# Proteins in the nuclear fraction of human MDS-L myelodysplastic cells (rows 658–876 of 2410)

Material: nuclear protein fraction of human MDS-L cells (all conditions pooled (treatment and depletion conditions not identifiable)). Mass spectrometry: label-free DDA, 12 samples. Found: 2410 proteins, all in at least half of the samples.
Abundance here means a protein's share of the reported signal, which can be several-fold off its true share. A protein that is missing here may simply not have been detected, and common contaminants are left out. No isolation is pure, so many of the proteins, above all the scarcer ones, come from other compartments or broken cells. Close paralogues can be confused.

| Gene name | Protein id | Description | Amount (ppm) | Found in | Known location |
| --- | --- | --- | --- | --- | --- |
| SPTAN1 | Q13813 | Spectrin alpha chain, non-erythrocytic 1 | 300 | 12/12 | cytoplasm and cytoskeleton |
| MRPS35 | P82673 | Small ribosomal subunit protein mS35 | 300 | 10/12 | mitochondrion |
| DDX3Y | O15523 | ATP-dependent RNA helicase DDX3Y | 300 | 12/12 | cytoplasm and nucleus |
| MACF1 | Q9UPN3 | Microtubule-actin cross-linking factor 1, isoforms 1/2/3/4/5 | 300 | 12/12 | cytoplasm and cytoskeleton |
| EPS15 | P42566 | Epidermal growth factor receptor substrate 15 | 300 | 12/12 | cytoplasm and cell membrane |
| ST13/ST13P4/ST13P5 | P50502 | Hsc70-interacting protein | 300 | 10/12 | cytoplasm |
| ALDH1B1 | P30837 | Aldehyde dehydrogenase X, mitochondrial | 300 | 12/12 | mitochondrion |
| SNRPF | P62306 | Small nuclear ribonucleoprotein F | 300 | 12/12 | cytoplasm and cytosol |
| SUCLA2 | Q9P2R7 | Succinate--CoA ligase [ADP-forming] subunit beta, mitochondrial | 300 | 12/12 | mitochondrion |
| UQCRFS1/UQCRFS1P1 | P47985 | Cytochrome b-c1 complex subunit Rieske, mitochondrial | 300 | 12/12 | mitochondrion |
| YES1 | P07947 | Tyrosine-protein kinase Yes | 300 | 12/12 | cell membrane and cytoplasm |
| PRPF8 | Q6P2Q9 | Pre-mRNA-processing-splicing factor 8 | 300 | 12/12 | nucleus |
| SHMT2 | P34897 | Serine hydroxymethyltransferase, mitochondrial | 300 | 12/12 | mitochondrion and cytoplasm |
| IMPA1 | P29218 | Inositol monophosphatase 1 | 300 | 12/12 | cytoplasm |
| TRIM25 | Q14258 | E3 ubiquitin/ISG15 ligase TRIM25 | 300 | 12/12 | cytoplasm and stress granule |
| AIFM1 | O95831 | Apoptosis-inducing factor 1, mitochondrial | 300 | 12/12 | mitochondrion and cytoplasm |
| RCC1 | P18754 | Regulator of chromosome condensation | 300 | 12/12 | nucleus and chromosome |
| ACTL6A | O96019 | Actin-like protein 6A | 300 | 12/12 | nucleus |
| TPP2 | P29144 | Tripeptidyl-peptidase 2 | 300 | 12/12 | cytoplasm and nucleus |
| EIF3E | P60228 | Eukaryotic translation initiation factor 3 subunit E | 300 | 12/12 | cytoplasm and nucleus |
| RTRAF | Q9Y224 | RNA transcription, translation and transport factor protein | 300 | 12/12 | nucleus and cytoplasm |
| MCM4 | P33991 | DNA replication licensing factor MCM4 | 300 | 12/12 | nucleus and chromosome |
| MCCC2 | Q9HCC0 | Methylcrotonoyl-CoA carboxylase beta chain, mitochondrial | 300 | 12/12 | mitochondrion |
| IPO5 | O00410 | Importin-5 | 290 | 12/12 | cytoplasm and nucleus |
| FHL3 | Q13643 | Four and a half LIM domains protein 3 | 290 | 12/12 | nucleus and cytoplasm |
| SNRPB/SNRPN | P14678 | Small nuclear ribonucleoprotein-associated proteins B and B' | 290 | 12/12 | cytoplasm and cytosol |
| NUP160 | Q12769 | Nuclear pore complex protein Nup160 | 290 | 12/12 | nucleus and nuclear pore complex |
| DCTN1 | Q14203 | Dynactin subunit 1 | 290 | 12/12 | cytoplasm and cytoskeleton |
| STIM1 | Q13586 | Stromal interaction molecule 1 | 290 | 12/12 | cell membrane and endoplasmic reticulum |
| DNAJC3 | Q13217 | DnaJ homolog subfamily C member 3 | 290 | 12/12 | endoplasmic reticulum |
| UBA6 | A0AVT1 | Ubiquitin-like modifier-activating enzyme 6 | 290 | 12/12 |  |
| YTHDC2 | Q9H6S0 | 3'-5' RNA helicase YTHDC2 | 290 | 9/12 | cytoplasm and perinuclear region |
| PRPF6 | O94906 | Pre-mRNA-processing factor 6 | 290 | 12/12 | nucleus and nucleoplasm |
| NNT | Q13423 | NAD(P) transhydrogenase, mitochondrial | 290 | 12/12 | mitochondrion |
| PLRG1 | O43660 | Pleiotropic regulator 1 | 290 | 12/12 | nucleus |
| MARS1 | P56192 | Methionine--tRNA ligase, cytoplasmic | 290 | 12/12 | cytoplasm and cytosol |
| SUB1 | P53999 | Activated RNA polymerase II transcriptional coactivator p15 | 290 | 12/12 | nucleus |
| HNRNPDL | O14979 | Heterogeneous nuclear ribonucleoprotein D-like | 290 | 12/12 | nucleus and cytoplasm |
| HCFC1 | P51610 | Host cell factor 1 | 290 | 12/12 | cytoplasm and nucleus |
| PGLS | O95336 | 6-phosphogluconolactonase | 290 | 12/12 | cytoplasm |
| SRSF1 | Q07955 | Serine/arginine-rich splicing factor 1 | 290 | 12/12 | cytoplasm and nucleus |
| CARS1 | P49589 | Cysteine--tRNA ligase, cytoplasmic | 290 | 12/12 | cytoplasm |
| PYCR1 | P32322 | Pyrroline-5-carboxylate reductase 1, mitochondrial | 290 | 12/12 | mitochondrion |
| YBX3 | P16989 | Y-box-binding protein 3 | 290 | 12/12 | cytoplasm and nucleus |
| SERPINB6 | P35237 | Serpin B6 | 290 | 12/12 | cytoplasm |
| ELMO1 | Q92556 | Engulfment and cell motility protein 1 | 290 | 12/12 | cytoplasm and cell membrane |
| PPP1R14B | Q96C90 | Protein phosphatase 1 regulatory subunit 14B | 290 | 12/12 | cytoplasm |
| PML | P29590 | Protein PML | 290 | 12/12 | nucleus and nucleoplasm |
| EIF4A1 | P60842 | Eukaryotic initiation factor 4A-I | 290 | 12/12 | cytoplasm and perinuclear region |
| HNRNPUL2 | Q1KMD3 | Heterogeneous nuclear ribonucleoprotein U-like protein 2 | 290 | 12/12 | nucleus |
| H1-0 | P07305 | Histone H1.0 | 290 | 12/12 | nucleus and chromosome |
| SRRM1 | Q8IYB3 | Serine/arginine repetitive matrix protein 1 | 280 | 12/12 | nucleus |
| PPM1F | P49593 | Protein phosphatase 1F | 280 | 12/12 |  |
| SH3BGRL3 | Q9H299 | SH3 domain-binding glutamic acid-rich-like protein 3 | 280 | 10/12 | cytoplasm and cytosol |
| SLC16A1 | P53985 | Monocarboxylate transporter 1 | 280 | 12/12 | cell membrane and basolateral cell membrane |
| RBM3 | P98179 | RNA-binding protein 3 | 280 | 12/12 | nucleus and cytoplasm |
| RPS11 | P62280 | Small ribosomal subunit protein uS17 | 280 | 12/12 | cytoplasm and nucleus |
| CBR1 | P16152 | Carbonyl reductase [NADPH] 1 | 280 | 12/12 | cytoplasm |
| GATAD2A | Q86YP4 | Transcriptional repressor p66-alpha | 280 | 12/12 | nucleus and chromosome |
| IFI16 | Q16666 | Gamma-interferon-inducible protein 16 | 280 | 12/12 | nucleus and cytoplasm |
| ALDH1A1 | P00352 | Aldehyde dehydrogenase 1A1 | 280 | 12/12 | cytoplasm and cytosol |
| NAA15 | Q9BXJ9 | N-alpha-acetyltransferase 15, NatA auxiliary subunit | 280 | 12/12 | cytoplasm and nucleus |
| MTREX | P42285 | Exosome RNA helicase MTR4 | 280 | 12/12 | nucleus and nucleoplasm |
| TNPO3 | Q9Y5L0 | Transportin-3 | 280 | 12/12 | nucleus and cytoplasm |
| LRRC47 | Q8N1G4 | Leucine-rich repeat-containing protein 47 | 280 | 12/12 |  |
| GPX4 | P36969 | Phospholipid hydroperoxide glutathione peroxidase GPX4 | 280 | 10/12 | mitochondrion and cytoplasm |
| IVD | P26440 | Isovaleryl-CoA dehydrogenase, mitochondrial | 280 | 12/12 | mitochondrion |
| TNPO1 | Q92973 | Transportin-1 | 280 | 12/12 | cytoplasm and nucleus |
| ETHE1 | O95571 | Persulfide dioxygenase ETHE1, mitochondrial | 280 | 12/12 | cytoplasm and nucleus |
| ACTN1 | P12814 | Alpha-actinin-1 | 280 | 12/12 | cytoplasm and cytoskeleton |
| PAK1IP1 | Q9NWT1 | p21-activated protein kinase-interacting protein 1 | 270 | 12/12 | nucleus and nucleolus |
| MAPK14 | Q16539 | Mitogen-activated protein kinase 14 | 270 | 12/12 | cytoplasm and nucleus |
| PCK2 | Q16822 | Phosphoenolpyruvate carboxykinase [GTP], mitochondrial | 270 | 12/12 | mitochondrion |
| OSBP | P22059 | Oxysterol-binding protein 1 | 270 | 12/12 | cytoplasm and cytosol |
| PSME2 | Q9UL46 | Proteasome activator complex subunit 2 | 270 | 12/12 |  |
| HSPH1 | Q92598 | Heat shock protein 105 kDa | 270 | 12/12 | cytoplasm |
| KTN1 | Q86UP2 | Kinectin | 270 | 12/12 | endoplasmic reticulum |
| SEMA7A | O75326 | Semaphorin-7A | 270 | 12/12 | cell membrane |
| NUP35 | Q8NFH5 | Nucleoporin NUP35 | 270 | 12/12 | nucleus and nuclear pore complex |
| LIMS1/LIMS2 | P48059 | LIM and senescent cell antigen-like-containing domain protein 1 | 270 | 12/12 | cell junction and focal adhesion |
| HUWE1 | Q7Z6Z7 | E3 ubiquitin-protein ligase HUWE1 | 270 | 12/12 | cytoplasm and nucleus |
| METTL1 | Q9UBP6 | tRNA (guanine-N(7)-)-methyltransferase | 270 | 12/12 | nucleus |
| SPTLC1 | O15269 | Serine palmitoyltransferase 1 | 270 | 12/12 | endoplasmic reticulum |
| ITPA | Q9BY32 | Inosine triphosphate pyrophosphatase | 260 | 12/12 | cytoplasm |
| STOML2 | Q9UJZ1 | Stomatin-like protein 2, mitochondrial | 260 | 12/12 | cell membrane and mitochondrion |
| SRM | P19623 | Spermidine synthase | 260 | 12/12 |  |
| AHNAK | Q09666 | Neuroblast differentiation-associated protein AHNAK | 260 | 12/12 | nucleus |
| PNP | P00491 | Purine nucleoside phosphorylase | 260 | 12/12 | cytoplasm |
| ARFGEF1 | Q9Y6D6 | Brefeldin A-inhibited guanine nucleotide-exchange protein 1 | 260 | 12/12 | cytoplasm and perinuclear region |
| MAPK1 | P28482 | Mitogen-activated protein kinase 1 | 260 | 12/12 | cytoplasm and cytoskeleton |
| NT5C2 | P49902 | Cytosolic purine 5'-nucleotidase | 260 | 12/12 | cytoplasm and cytosol |
| NPEPPS | P55786 | Puromycin-sensitive aminopeptidase | 260 | 12/12 | cytoplasm and cytosol |
| CDC5L | Q99459 | Cell division cycle 5-like protein | 260 | 12/12 | nucleus and cytoplasm |
| DRG1 | Q9Y295 | Developmentally-regulated GTP-binding protein 1 | 260 | 12/12 | nucleus and cytoplasm |
| TTC1 | Q99614 | Tetratricopeptide repeat protein 1 | 260 | 12/12 |  |
| LSM14A | Q8ND56 | Protein LSM14 homolog A | 260 | 12/12 | cytoplasm and p-body |
| MYO1G | B0I1T2 | Unconventional myosin-Ig | 260 | 12/12 | cell membrane and cell projection |
| CIAPIN1 | Q6FI81 | Anamorsin | 260 | 12/12 | cytoplasm and nucleus |
| STAM | Q92783 | Signal transducing adapter molecule 1 | 260 | 12/12 | cytoplasm and early endosome membrane |
| SNRNP40 | Q96DI7 | U5 small nuclear ribonucleoprotein 40 kDa protein | 260 | 12/12 | nucleus |
| ANP32B | Q92688 | Acidic leucine-rich nuclear phosphoprotein 32 family member B | 260 | 12/12 | nucleus and cytoplasm |
| RPL21 | P46778 | Large ribosomal subunit protein eL21 | 260 | 11/12 | cytoplasm and cytosol |
| PCNP | Q8WW12 | PEST proteolytic signal-containing nuclear protein | 260 | 11/12 | nucleus |
| THUMPD1 | Q9NXG2 | THUMP domain-containing protein 1 | 260 | 12/12 |  |
| USP14 | P54578 | Ubiquitin carboxyl-terminal hydrolase 14 | 260 | 12/12 | cytoplasm and cell membrane |
| POLR2B | P30876 | DNA-directed RNA polymerase II subunit RPB2 | 260 | 12/12 | nucleus |
| HLA-A | P04439 | HLA class I histocompatibility antigen, A alpha chain | 260 | 12/12 | cell membrane and endoplasmic reticulum |
| GPI | P06744 | Glucose-6-phosphate isomerase | 250 | 12/12 | cytoplasm and secreted |
| USP48 | Q86UV5 | Ubiquitin carboxyl-terminal hydrolase 48 | 250 | 12/12 | cytoplasm and nucleus |
| CNP | P09543 | 2',3'-cyclic-nucleotide 3'-phosphodiesterase | 250 | 12/12 | membrane and melanosome |
| SEC13 | P55735 | Protein SEC13 homolog | 250 | 12/12 | cytoplasmic vesicle and copii-coated vesicle membrane |
| DOCK2 | Q92608 | Dedicator of cytokinesis protein 2 | 250 | 12/12 | endomembrane system and cytoplasm |
| TRMT6 | Q9UJA5 | tRNA (adenine(58)-N(1))-methyltransferase non-catalytic subunit TRM6 | 250 | 12/12 | nucleus |
| NDRG1 | Q92597 | Protein NDRG1 | 250 | 12/12 | cytoplasm and cytosol |
| ZNF638 | Q14966 | Zinc finger protein 638 | 250 | 12/12 | nucleus |
| GCN1 | Q92616 | Stalled ribosome sensor GCN1 | 250 | 12/12 | cytoplasm |
| ARPC2 | O15144 | Actin-related protein 2/3 complex subunit 2 | 250 | 12/12 | cytoplasm and cytoskeleton |
| SEC16A | O15027 | Protein transport protein Sec16A | 250 | 12/12 | endoplasmic reticulum and Golgi |
| CNRIP1 | Q96F85 | CB1 cannabinoid receptor-interacting protein 1 | 250 | 12/12 |  |
| SCP2 | P22307 | Sterol carrier protein 2 | 250 | 11/12 | peroxisome and cytoplasm |
| ANXA3 | P12429 | Annexin A3 | 250 | 12/12 |  |
| SMCHD1 | A6NHR9 | Structural maintenance of chromosomes flexible hinge domain-containing protein 1 | 250 | 12/12 | chromosome |
| TSFM | P43897 | Elongation factor Ts, mitochondrial | 250 | 12/12 | mitochondrion |
| MORC3 | Q14149 | MORC family CW-type zinc finger protein 3 | 250 | 12/12 | nucleus and nucleoplasm |
| CHERP | Q8IWX8 | Calcium homeostasis endoplasmic reticulum protein | 240 | 12/12 | cytoplasm and perinuclear region |
| MARCKSL1 | P49006 | MARCKS-related protein | 240 | 11/12 | cytoplasm and cytoskeleton |
| USP7 | Q93009 | Ubiquitin carboxyl-terminal hydrolase 7 | 240 | 12/12 | nucleus and cytoplasm |
| AIP | O00170 | AH receptor-interacting protein | 240 | 12/12 | cytoplasm |
| AGPS | O00116 | Alkyldihydroxyacetonephosphate synthase, peroxisomal | 240 | 12/12 | peroxisome |
| NHERF2 | Q15599 | Na(+)/H(+) exchange regulatory cofactor NHE-RF2 | 240 | 9/12 | endomembrane system and nucleus |
| STRAP | Q9Y3F4 | Serine-threonine kinase receptor-associated protein | 240 | 12/12 | cytoplasm and nucleus |
| IQGAP2 | Q13576 | Ras GTPase-activating-like protein IQGAP2 | 240 | 12/12 |  |
| CLPX | O76031 | ATP-dependent clpX-like chaperone, mitochondrial | 240 | 12/12 | mitochondrion |
| PSPC1 | Q8WXF1 | Paraspeckle component 1 | 240 | 12/12 | nucleus and nucleolus |
| RREB1 | Q92766 | Ras-responsive element-binding protein 1 | 240 | 12/12 | nucleus |
| SCAMP2 | O15127 | Secretory carrier-associated membrane protein 2 | 240 | 10/12 | Golgi and recycling endosome membrane |
| RBM27 | Q9P2N5 | RNA-binding protein 27 | 240 | 11/12 | cytoplasm and nucleus |
| MAP1S | Q66K74 | Microtubule-associated protein 1S | 240 | 12/12 | nucleus and cytoplasm |
| IDH3B | O43837 | Isocitrate dehydrogenase [NAD] subunit beta, mitochondrial | 240 | 12/12 | mitochondrion |
| RHOG | P84095 | Rho-related GTP-binding protein RhoG | 230 | 12/12 | cell membrane |
| USO1 | O60763 | General vesicular transport factor p115 | 230 | 12/12 | cytoplasm and cytosol |
| COPE | O14579 | Coatomer subunit epsilon | 230 | 12/12 | cytoplasm and Golgi |
| TNPO2 | O14787 | Transportin-2 | 230 | 12/12 | cytoplasm and nucleus |
| BRIX1 | Q8TDN6 | Ribosome biogenesis protein BRX1 homolog | 230 | 12/12 | nucleus and nucleolus |
| RTN3 | O95197 | Reticulon-3 | 230 | 11/12 | endoplasmic reticulum and Golgi |
| RER1 | O15258 | Protein RER1 | 230 | 9/12 | Golgi |
| EML4 | Q9HC35 | Echinoderm microtubule-associated protein-like 4 | 230 | 12/12 | cytoplasm and cytoskeleton |
| SMARCC2 | Q8TAQ2 | SWI/SNF complex subunit SMARCC2 | 230 | 12/12 | nucleus |
| FUBP3 | Q96I24 | Far upstream element-binding protein 3 | 230 | 12/12 | nucleus |
| DCUN1D5 | Q9BTE7 | DCN1-like protein 5 | 230 | 11/12 | nucleus and cytoplasm |
| VRK1 | Q99986 | Serine/threonine-protein kinase VRK1 | 230 | 12/12 | nucleus and cytoplasm |
| DARS2 | Q6PI48 | Aspartate--tRNA ligase, mitochondrial | 230 | 12/12 | mitochondrion |
| HYPK | Q9NX55 | Huntingtin-interacting protein K | 230 | 12/12 | nucleus and cytoplasm |
| ARHGEF1 | Q92888 | Rho guanine nucleotide exchange factor 1 | 230 | 12/12 | cytoplasm and membrane |
| ARHGAP25 | P42331 | Rho GTPase-activating protein 25 | 230 | 12/12 |  |
| RNH1 | P13489 | Ribonuclease inhibitor | 230 | 12/12 | cytoplasm and nucleus |
| NUDCD1 | Q96RS6 | NudC domain-containing protein 1 | 230 | 12/12 | cytoplasm and nucleus |
| UBR4 | Q5T4S7 | E3 ubiquitin-protein ligase UBR4 | 230 | 12/12 | cytoplasm and cytoskeleton |
| GBP5 | Q96PP8 | Guanylate-binding protein 5 | 230 | 11/12 | cytoplasmic vesicle membrane and Golgi |
| H2AX/H2AC21/H2AC1 | P16104 | Histone H2AX | 230 | 12/12 | nucleus and chromosome |
| WDR12 | Q9GZL7 | Ribosome biogenesis protein WDR12 | 230 | 12/12 | nucleus and nucleolus |
| HMGN2 | P05204 | Non-histone chromosomal protein HMG-17 | 230 | 12/12 | nucleus and cytoplasm |
| HDHD5 | Q9BXW7 | Haloacid dehalogenase-like hydrolase domain-containing 5 | 230 | 12/12 |  |
| WARS1 | P23381 | Tryptophan--tRNA ligase, cytoplasmic | 230 | 12/12 | cytoplasm |
| CSNK2B | P67870 | Casein kinase II subunit beta | 230 | 12/12 | nucleus |
| STXBP2 | Q15833 | Syntaxin-binding protein 2 | 230 | 12/12 |  |
| LYAR | Q9NX58 | Cell growth-regulating nucleolar protein | 230 | 12/12 | nucleus and nucleolus |
| DDB1 | Q16531 | DNA damage-binding protein 1 | 230 | 12/12 | cytoplasm and nucleus |
| EIF3D | O15371 | Eukaryotic translation initiation factor 3 subunit D | 230 | 12/12 | cytoplasm |
| TCP1 | P17987 | T-complex protein 1 subunit alpha | 230 | 12/12 | cytoplasm and cytosol |
| STK4 | Q13043 | Serine/threonine-protein kinase 4 | 230 | 12/12 | cytoplasm and nucleus |
| TYMS | P04818 | Thymidylate synthase | 230 | 10/12 | nucleus and cytoplasm |
| MRPS11 | P82912 | Small ribosomal subunit protein uS11m | 230 | 8/12 | mitochondrion |
| DDX19A | Q9NUU7 | ATP-dependent RNA helicase DDX19A | 230 | 12/12 | cytoplasm and nucleus |
| MPHOSPH10 | O00566 | U3 small nucleolar ribonucleoprotein protein MPP10 | 230 | 12/12 | nucleus and nucleolus |
| ATAD1 | Q8NBU5 | Outer mitochondrial transmembrane helix translocase | 220 | 12/12 | mitochondrion and peroxisome |
| RAB8A | P61006 | Ras-related protein Rab-8A | 220 | 11/12 | cell membrane and Golgi |
| ZMPSTE24 | O75844 | CAAX prenyl protease 1 homolog | 220 | 12/12 | endoplasmic reticulum and nucleus |
| SRPRA | P08240 | Signal recognition particle receptor subunit alpha | 220 | 12/12 | endoplasmic reticulum |
| TXN | P10599 | Thioredoxin | 220 | 10/12 | nucleus and cytoplasm |
| RNPEP | Q9H4A4 | Aminopeptidase B | 220 | 12/12 | secreted |
| ADA | P00813 | Adenosine deaminase | 220 | 12/12 | cell membrane and cell junction |
| ADSL | P30566 | Adenylosuccinate lyase | 220 | 12/12 |  |
| IPO7 | O95373 | Importin-7 | 220 | 12/12 | cytoplasm and nucleus |
| ATP5PO | P48047 | ATP synthase peripheral stalk subunit OSCP, mitochondrial | 220 | 11/12 | mitochondrion |
| ROCK1 | Q13464 | Rho-associated protein kinase 1 | 220 | 12/12 | cytoplasm and cytoskeleton |
| SACM1L | Q9NTJ5 | Phosphatidylinositol-3-phosphatase SAC1 | 220 | 12/12 | endoplasmic reticulum and Golgi |
| SMC4 | Q9NTJ3 | Structural maintenance of chromosomes protein 4 | 220 | 12/12 | nucleus and cytoplasm |
| STRN4 | Q9NRL3 | Striatin-4 | 220 | 12/12 | cytoplasm |
| ADPGK | Q9BRR6 | ADP-dependent glucokinase | 220 | 12/12 | secreted |
| RCN1 | Q15293 | Reticulocalbin-1 | 220 | 12/12 | endoplasmic reticulum |
| AASDHPPT | Q9NRN7 | L-aminoadipate-semialdehyde dehydrogenase-phosphopantetheinyl transferase | 220 | 12/12 | cytoplasm and cytosol |
| KIF5B | P33176 | Kinesin-1 heavy chain | 220 | 12/12 | cytoplasm and cytoskeleton |
| FNBP1 | Q96RU3 | Formin-binding protein 1 | 220 | 12/12 | cytoplasm and cytoskeleton |
| RRP1B | Q14684 | Ribosomal RNA processing protein 1 homolog B | 220 | 12/12 | nucleus and nucleolus |
| UCHL3 | P15374 | Ubiquitin carboxyl-terminal hydrolase isozyme L3 | 220 | 12/12 | cytoplasm |
| RPA2 | P15927 | Replication protein A 32 kDa subunit | 220 | 12/12 | nucleus and pml body |
| MCCC1 | Q96RQ3 | Methylcrotonoyl-CoA carboxylase subunit alpha, mitochondrial | 220 | 12/12 | mitochondrion |
| DDX46 | Q7L014 | Probable ATP-dependent RNA helicase DDX46 | 220 | 12/12 | nucleus and cajal body |
| SMARCB1 | Q12824 | SWI/SNF-related matrix-associated actin-dependent regulator of chromatin subfamily B member 1 | 220 | 11/12 | nucleus |
| PRMT1 | Q99873 | Protein arginine N-methyltransferase 1 | 220 | 12/12 | nucleus and nucleoplasm |
| CNDP2 | Q96KP4 | Cytosolic non-specific dipeptidase | 220 | 12/12 | cytoplasm |
| EIF3L | Q9Y262 | Eukaryotic translation initiation factor 3 subunit L | 220 | 12/12 | cytoplasm |
| YLPM1 | P49750 | YLP motif-containing protein 1 | 220 | 12/12 | nucleus |
| CCT5 | P48643 | T-complex protein 1 subunit epsilon | 220 | 12/12 | cytoplasm and cytoskeleton |
| IARS2 | Q9NSE4 | Isoleucine--tRNA ligase, mitochondrial | 220 | 12/12 | mitochondrion |
| MDH2 | P40926 | Malate dehydrogenase, mitochondrial | 220 | 12/12 | mitochondrion |
| HSD17B4 | P51659 | Peroxisomal multifunctional enzyme type 2 | 220 | 12/12 | peroxisome |
| PYM1 | Q9BRP8 | Partner of Y14 and mago | 220 | 12/12 | cytoplasm and nucleus |
| DDAH1 | O94760 | N(G),N(G)-dimethylarginine dimethylaminohydrolase 1 | 220 | 12/12 |  |
| NAE1 | Q13564 | NEDD8-activating enzyme E1 regulatory subunit | 220 | 12/12 | cell membrane |
| SUPT5H | O00267 | Transcription elongation factor SPT5 | 220 | 12/12 | nucleus |
| SEC24C | P53992 | Protein transport protein Sec24C | 210 | 12/12 | cytoplasmic vesicle and copii-coated vesicle membrane |
| RAE1 | P78406 | mRNA export factor RAE1 | 210 | 12/12 | cytoplasm and nucleus |
| HIBCH | Q6NVY1 | 3-hydroxyisobutyryl-CoA hydrolase, mitochondrial | 210 | 12/12 | mitochondrion |
| LRRFIP1 | Q32MZ4 | Leucine-rich repeat flightless-interacting protein 1 | 210 | 12/12 | nucleus and cytoplasm |
| HAT1 | O14929 | Histone acetyltransferase type B catalytic subunit | 210 | 12/12 | nucleus and mitochondrion |
| SNCA | P37840 | Alpha-synuclein | 210 | 10/12 | cytoplasm and membrane |
| PRPF40A | O75400 | Pre-mRNA-processing factor 40 homolog A | 210 | 12/12 | nucleus |